UBE2Q1 (Ubiquitin conjugating enzyme E2 Q1) in Sus scrofa

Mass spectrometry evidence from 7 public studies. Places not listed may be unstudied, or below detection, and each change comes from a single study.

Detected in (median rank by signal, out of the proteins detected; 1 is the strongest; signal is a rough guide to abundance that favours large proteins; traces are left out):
jejunum: no. 2000 of 3500 (1 study)
pancreatic ductal organoids: no. 3500 of 8300 (1 study)
anterior pituitary cells: no. 3300 of 6400 (1 study)
cerebral cortex: no. 2800 of 4600 (1 study)
lung: no. 3500 of 6100 (1 study)
left atrium: no. 3600 of 5200 (1 study)
pancreas: no. 4700 of 6900 (1 study)